## Protein abundance in healthy human liver biopsies (1 to 208 of 2497)

Frozen liver biopsies from adults with no evidence of liver damage were lysed and digested, and their total proteome was measured by label-free LC-MS/MS. These biopsies served as the control group in a study of liver proteins, including protein tyrosine phosphatases, across fatty liver disease and liver cancer.

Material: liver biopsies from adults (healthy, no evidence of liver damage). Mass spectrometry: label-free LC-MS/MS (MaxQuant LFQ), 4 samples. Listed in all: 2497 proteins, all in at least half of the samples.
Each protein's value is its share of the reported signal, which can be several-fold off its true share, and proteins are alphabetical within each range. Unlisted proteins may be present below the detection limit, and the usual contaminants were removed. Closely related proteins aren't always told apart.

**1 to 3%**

| gene | protein |
| --- | --- |
| ACTG1 | Actin, cytoplasmic 2 |
| ADH1B | All-trans-retinol dehydrogenase [NAD(+)] ADH1B |
| ADH4 | All-trans-retinol dehydrogenase [NAD(+)] ADH4 |
| ALDOB | Fructose-bisphosphate aldolase B |
| CPS1 | Carbamoyl-phosphate synthase [ammonia], mitochondrial |
| HBA1 | Hemoglobin subunit alpha |
| HBB | Hemoglobin subunit beta |

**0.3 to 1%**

| gene | protein |
| --- | --- |
| ABAT | 4-aminobutyrate aminotransferase, mitochondrial |
| ACAA2 | 3-ketoacyl-CoA thiolase, mitochondrial |
| ACAT1 | Acetyl-CoA acetyltransferase, mitochondrial |
| ACTC1/ACTA1/ACTA2/… | Actin, alpha cardiac muscle 1 |
| ADH6 | Alcohol dehydrogenase 6 |
| AGXT | Alanine--glyoxylate aminotransferase |
| ALB | Albumin |
| ALDH1A1 | Aldehyde dehydrogenase 1A1 |
| ALDH1L1 | Cytosolic 10-formyltetrahydrofolate dehydrogenase |
| ALDH2 | Aldehyde dehydrogenase, mitochondrial |
| ALDH6A1 | Methylmalonate-semialdehyde/malonate-semialdehyde dehydrogenase [acylating], mitochondrial |
| ARG1 | Arginase-1 |
| ASS1 | Argininosuccinate synthase |
| BHMT | Betaine--homocysteine S-methyltransferase 1 |
| CALR | Calreticulin |
| CAT | Catalase |
| CES1 | Liver carboxylesterase 1 |
| CYB5A | Cytochrome b5 |
| DCXR | L-xylulose reductase |
| DDT/DDTL | D-dopachrome decarboxylase |
| ECHS1 | Enoyl-CoA hydratase, mitochondrial |
| EEF1A1 | Elongation factor 1-alpha 1 |
| ENO1 | Alpha-enolase |
| FABP1 | Fatty acid-binding protein, liver |
| FBP1 | Fructose-1,6-bisphosphatase 1 |
| FTCD | Formimidoyltransferase-cyclodeaminase |
| GAPDH | Glyceraldehyde-3-phosphate dehydrogenase |
| GLUD1 | Glutamate dehydrogenase 1, mitochondrial |
| GPI | Glucose-6-phosphate isomerase |
| GRHPR | Glyoxylate reductase/hydroxypyruvate reductase |
| GSTA1 | Glutathione S-transferase A1 |
| HADH | Hydroxyacyl-coenzyme A dehydrogenase, mitochondrial |
| HBD | Hemoglobin subunit delta |
| HEL-S-95n | Sorbitol dehydrogenase |
| HPD | 4-hydroxyphenylpyruvate dioxygenase |
| HSPD1 | 60 kDa heat shock protein, mitochondrial |
| LDHA | L-lactate dehydrogenase A chain |
| MDH2 | Malate dehydrogenase, mitochondrial |
| MPST | 3-mercaptopyruvate sulfurtransferase |
| PDIA3 | Protein disulfide-isomerase A3 |
| PEBP1 | Phosphatidylethanolamine-binding protein 1 |
| PGM1 | Phosphoglucomutase-1 |
| PRDX1 | Peroxiredoxin-1 |
| PRDX2 | Peroxiredoxin-2 |
| PRDX6 | Peroxiredoxin-6 |
| REEP6 | Receptor expression-enhancing protein 6 |
| RIDA | 2-iminobutanoate/2-iminopropanoate deaminase |
| SOD1 | Superoxide dismutase [Cu-Zn] |
| TPI1 | Triosephosphate isomerase |
| TST | Thiosulfate sulfurtransferase |
| UGP2 | UTP--glucose-1-phosphate uridylyltransferase |

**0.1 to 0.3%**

| gene | protein |
| --- | --- |
| ACAA1 | 3-ketoacyl-CoA thiolase, peroxisomal |
| ACADM | Medium-chain specific acyl-CoA dehydrogenase, mitochondrial |
| ACADS | Short-chain specific acyl-CoA dehydrogenase, mitochondrial |
| ACADSB | Short/branched chain specific acyl-CoA dehydrogenase, mitochondrial |
| ACAT2 | Acetyl-CoA acetyltransferase, cytosolic |
| ACO1 | Cytoplasmic aconitate hydratase |
| ACO2 | Aconitate hydratase, mitochondrial |
| ACSL1 | Long-chain-fatty-acid--CoA ligase 1 |
| ACSM2B | Acyl-coenzyme A synthetase ACSM2B, mitochondrial |
| ACSS2 | Acetyl-coenzyme A synthetase, cytoplasmic |
| ACTN4 | Alpha-actinin-4 |
| ADH1A | Alcohol dehydrogenase 1A |
| ADH1C | Alcohol dehydrogenase 1C |
| ADH5 | Alcohol dehydrogenase class-3 |
| AHCY | Adenosylhomocysteinase |
| AIFM1 | Apoptosis-inducing factor 1, mitochondrial |
| AK3 | GTP:AMP phosphotransferase AK3, mitochondrial |
| AKR1A1 | Aldo-keto reductase family 1 member A1 |
| AKR1C1 | Aldo-keto reductase family 1 member C1 |
| AKR1C4 | Aldo-keto reductase family 1 member C4 |
| AKR1D1 | Aldo-keto reductase family 1 member D1 |
| AKR7A3 | Aldo-keto reductase family 7 member A3 |
| ALDH1B1 | Aldehyde dehydrogenase X, mitochondrial |
| ALDH4A1 | Delta-1-pyrroline-5-carboxylate dehydrogenase, mitochondrial |
| ALDH5A1 | Succinate-semialdehyde dehydrogenase, mitochondrial |
| ALDH7A1 | Alpha-aminoadipic semialdehyde dehydrogenase |
| ALDH8A1 | 2-aminomuconic semialdehyde dehydrogenase |
| ALDH9A1 | 4-trimethylaminobutyraldehyde dehydrogenase |
| ANXA6 | Annexin |
| AOX1 | Aldehyde oxidase |
| APOA1 | Apolipoprotein A-I |
| APOC3 | Apolipoprotein C-III |
| ARL8B | ADP-ribosylation factor-like protein 8B |
| ASL | Argininosuccinate lyase |
| ATP5B | ATP synthase subunit beta |
| ATP5F1A | ATP synthase F(1) complex subunit alpha, mitochondrial |
| B4DI57 | cDNA FLJ54111, highly similar to Serotransferrin |
| BHMT2 | S-methylmethionine--homocysteine S-methyltransferase BHMT2 |
| BLVRB | Flavin reductase (NADPH) |
| CA1 | Carbonic anhydrase 1 |
| CA2 | Carbonic anhydrase 2 |
| CALM3/CALM2/CALM1 | Calmodulin-3 |
| CANX | Calnexin |
| CBR1 | Carbonyl reductase [NADPH] 1 |
| CFL1 | Cofilin-1 |
| CNDP2 | Cytosolic non-specific dipeptidase |
| COMT | Catechol O-methyltransferase |
| CRYZ | Quinone oxidoreductase |
| CTSB | Cathepsin B |
| CYP2C9 | Cytochrome P450 2C9 |
| DBI | Acyl-CoA-binding protein |
| DECR1 | 2,4-dienoyl-CoA reductase [(3E)-enoyl-CoA-producing], mitochondrial |
| DLAT | Dihydrolipoyllysine-residue acetyltransferase component of pyruvate dehydrogenase complex, mitochondrial |
| DNPH1 | 5-hydroxymethyl-dUMP N-hydrolase |
| DPYS | Dihydropyrimidinase |
| ECHDC3 | Enoyl-CoA hydratase domain-containing protein 3, mitochondrial |
| ECI1 | Enoyl-CoA delta isomerase 1, mitochondrial |
| ECI2 | Enoyl-CoA delta isomerase 2 |
| EIF3J | Eukaryotic translation initiation factor 3 subunit J |
| ENO3 | Beta-enolase |
| EPHX1 | Epoxide hydrolase 1 |
| ETFA | Electron transfer flavoprotein subunit alpha, mitochondrial |
| ETFB | Electron transfer flavoprotein subunit beta |
| FASN | Fatty acid synthase |
| FGG | Fibrinogen gamma chain |
| FH | Fumarate hydratase, mitochondrial |
| FMO3 | Flavin-containing monooxygenase 3 |
| GAMT | Guanidinoacetate N-methyltransferase |
| GATD3 | Glutamine amidotransferase-like class 1 domain-containing protein 3, mitochondrial |
| GATM | Glycine amidinotransferase, mitochondrial |
| GBP1 | Guanylate-binding protein 1 |
| GLDC | Glycine dehydrogenase (decarboxylating), mitochondrial |
| GNMT | Glycine N-methyltransferase |
| GOT1 | Aspartate aminotransferase, cytoplasmic |
| GOT2 | Aspartate aminotransferase |
| GPD1 | Glycerol-3-phosphate dehydrogenase [NAD(+)], cytoplasmic |
| GSTO1 | Glutathione S-transferase omega-1 |
| H2AC20/H2AC18 | Histone H2A type 2-C |
| HADHA | Trifunctional enzyme subunit alpha, mitochondrial |
| HADHB | Trifunctional enzyme subunit beta, mitochondrial |
| HAO1 | 2-Hydroxyacid oxidase 1 |
| HEL-214 | Epididymis luminal protein 214 |
| HIBADH | 3-hydroxyisobutyrate dehydrogenase, mitochondrial |
| HIBCH | 3-hydroxyisobutyryl-CoA hydrolase, mitochondrial |
| HINT2 | Adenosine 5'-monophosphoramidase HINT2 |
| HMGCS2 | Hydroxymethylglutaryl-CoA synthase, mitochondrial |
| HNRNPUL2 | Heterogeneous nuclear ribonucleoprotein U-like protein 2 |
| HSD17B13 | 17-beta-hydroxysteroid dehydrogenase 13 |
| HSD17B4 | Peroxisomal multifunctional enzyme type 2 |
| HSP90AA1 | Heat shock protein HSP 90-alpha |
| HSP90AB1 | Heat shock protein HSP 90-beta |
| HSP90B1 | Endoplasmin |
| HSPA5 | Endoplasmic reticulum chaperone BiP |
| HSPA8 | Heat shock cognate 71 kDa protein |
| HSPA9 | Stress-70 protein, mitochondrial |
| HSPE1 | 10 kDa heat shock protein, mitochondrial |
| IDH1 | Isocitrate dehydrogenase [NADP] cytoplasmic |
| IDH2 | Isocitrate dehydrogenase [NADP], mitochondrial |
| KHK | Ketohexokinase |
| KLC4 | Kinesin light chain 4 |
| LAP3 | Cytosol aminopeptidase |
| LTB4DH |  |
| MAT1A | S-adenosylmethionine synthase isoform type-1 |
| MDH1 | Malate dehydrogenase, cytoplasmic |
| MTHFD1 | C-1-tetrahydrofolate synthase, cytoplasmic |
| NADK2 | NAD kinase 2, mitochondrial |
| NPM1 | Nucleophosmin |
| ORM1 | Alpha-1-acid glycoprotein 1 |
| OTC | Ornithine transcarbamylase, mitochondrial |
| P4HB | Protein disulfide-isomerase |
| PAH | Phenylalanine-4-hydroxylase |
| PBLD | Phenazine biosynthesis-like domain-containing protein |
| PC | Pyruvate carboxylase, mitochondrial |
| PCK2 | Phosphoenolpyruvate carboxykinase [GTP], mitochondrial |
| PDIA4 | Protein disulfide-isomerase A4 |
| PDIA6 | Protein disulfide-isomerase A6 |
| PFN1 | Profilin-1 |
| PGAM1 | Phosphoglycerate mutase 1 |
| PGK1 | Phosphoglycerate kinase 1 |
| PHGDH | D-3-phosphoglycerate dehydrogenase |
| PKLR | Pyruvate kinase PKLR |
| PPIA | Peptidyl-prolyl cis-trans isomerase A |
| PPIB | Peptidyl-prolyl cis-trans isomerase B |
| PRDX3 | Thioredoxin-dependent peroxide reductase, mitochondrial |
| PSMA5 | Proteasome subunit alpha type-5 |
| QDPR | Dihydropteridine reductase |
| RDH16 | Retinol dehydrogenase 16 |
| RPL7 | Large ribosomal subunit protein uL30 |
| RPLP2 | Large ribosomal subunit protein P2 |
| RPS27A/UBA52 | Ubiquitin-ribosomal protein eS31 fusion protein |
| SHMT1 | Serine hydroxymethyltransferase, cytosolic |
| SOD2 | Superoxide dismutase [Mn], mitochondrial |
| SULT1A1 | Sulfotransferase 1A1 |
| TACC2 | Transforming acidic coiled-coil-containing protein 2 |
| TGM2 | Protein-glutamine gamma-glutamyltransferase 2 |
| TKFC | Triokinase/FMN cyclase |
| TKT | Transketolase |
| TMSB4X | Thymosin beta-4 |
| TMT1A | Thiol S-methyltransferase TMT1A |
| TUBA1B | Tubulin alpha-1B chain |
| TUBB4B | Tubulin beta-4B chain |
| TXN | Thioredoxin |
| UGDH | UDP-glucose 6-dehydrogenase |
| UGT2B7 | UDP-glucuronosyltransferase 2B7 |
| VDAC1 | Non-selective voltage-gated ion channel VDAC1 |
| WDR1 | WD repeat-containing protein 1 |
| YWHAB | 14-3-3 protein beta/alpha |
| YWHAE | 14-3-3 protein epsilon |
| YWHAG | 14-3-3 protein gamma |
| YWHAZ | 14-3-3 protein zeta/delta |

The most abundant proteins are hepatocyte metabolic enzymes, including alcohol and aldehyde dehydrogenases, fructose-bisphosphate aldolase B, the urea cycle enzymes CPS1, ASS1 and ARG1, and the liver fatty acid-binding protein FABP1. Hemoglobin chains rank high because liver tissue holds a lot of blood. Values are each protein's percentage share of the total protein signal in four healthy livers, not absolute amounts.